== dctn2 (Dynactin subunit 2), Xenopus tropicalis [Q5FW42] ==

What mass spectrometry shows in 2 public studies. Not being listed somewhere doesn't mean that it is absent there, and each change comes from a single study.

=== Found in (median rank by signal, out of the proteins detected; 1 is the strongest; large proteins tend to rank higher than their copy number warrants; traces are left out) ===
  toe tip [rank 540 of 2300 (1 study)]
  back skin [rank 640 of 2100 (1 study)]
  toe tip with claw [rank 720 of 2100 (1 study)]
  embryo [rank 940 of 1900 (1 study)]